## Saccharomyces cerevisiae NOP9, Nucleolar protein 9

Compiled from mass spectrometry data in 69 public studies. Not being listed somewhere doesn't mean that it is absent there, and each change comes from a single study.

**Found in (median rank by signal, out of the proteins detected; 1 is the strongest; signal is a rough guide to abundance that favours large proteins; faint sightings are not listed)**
  cultured cells  no. 1300 of 3400 (60 studies, middle half 1100 to 1600)

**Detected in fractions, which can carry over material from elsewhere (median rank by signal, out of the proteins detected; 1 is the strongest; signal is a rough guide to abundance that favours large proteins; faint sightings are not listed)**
  cultured cells, chromatin  no. 230 of 4300 (2 studies, 210 to 240)
  cultured cells, pellet fraction (high molecular weight complexes)  no. 110 of 830 (1 study)
  cultured cells, crude membranes  no. 370 of 3500 (1 study)
  cultured cells, 78,000 g pellet  no. 380 of 2800 (1 study)
  cultured cells, ribosomes  no. 350 of 1900 (1 study)
  cultured cells, nucleus  no. 570 of 3400 (1 study)
  cultured cells, 24,000 g pellet  no. 660 of 3400 (1 study)
  cultured cells, insoluble fraction  no. 760 of 3200 (2 studies, 640 to 880)
  cultured cells, 12,000 g pellet  no. 960 of 3600 (1 study)

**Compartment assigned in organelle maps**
  nucleus  yeast cells

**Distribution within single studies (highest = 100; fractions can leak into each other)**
  fractions of cultured cells: crude membranes 100, ER membranes, Rtn1 immunoisolation 86, whole 65, carbonate-washed membranes 37
  fractions of cultured cells: 78,000 g pellet 100, 24,000 g pellet 62, 12,000 g pellet 43, 1,000 g pellet 34, down to cytosol 25

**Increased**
  2 h recovery vs YPE growth, wild type [Saccharomyces cerevisiae cells]: 1.8× (n=3)

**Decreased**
  tunicamycin (4 h) vs untreated [wild-type Saccharomyces cerevisiae cells grown in SCD medium]: 1.6× (n=4)
  tunicamycin (4 h) vs untreated, in rpn4 deletion cells [wild-type Saccharomyces cerevisiae cells grown in SCD medium]: 1.5× (n=4)
  Zeocin vs untreated, in wild-type cells [chromatin fraction of alpha-factor G1-arrested Saccharomyces cerevisiae cells]: 1.8× (n=3)
  42 °C for 30 min vs 25 °C, Hsf1-depleted Msn2/4-deleted cells [Saccharomyces cerevisiae anchor-away strain cells]: 1.7× (n=3)
  desiccated and rehydrated soluble fraction vs total lysate [clarified lysate of Saccharomyces cerevisiae BY4742 cells from log-phase culture]: 1.6× (n=3)
  8 mM DTT (2 h) vs untreated [whole-cell homogenate of Saccharomyces cerevisiae (strain SSY122) cells grown in SCD medium]: 1.5× (n=3)
  ethanol vs glucose as carbon source, wild type [Saccharomyces cerevisiae cells]: 1.7× (n=4)

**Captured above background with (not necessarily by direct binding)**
  His-Hsc82 pull-down vs untagged strain pull-down [cobalt-affinity pull-downs from UV-irradiated Saccharomyces cerevisiae W303 cells]: 3× (n=3)
  eIF2A-TAP pull-down vs total lysate input [Saccharomyces cerevisiae eIF2A-TAP strain with catalytic-dead Xrn1 (D206A), grown in YPGlu medium]: 8.7× (n=6)
  Mcm4-GFP pull-down vs untagged control, both untreated [GFP-trap pull-downs from Saccharomyces cerevisiae W303 cells]: 2.4× (n=4)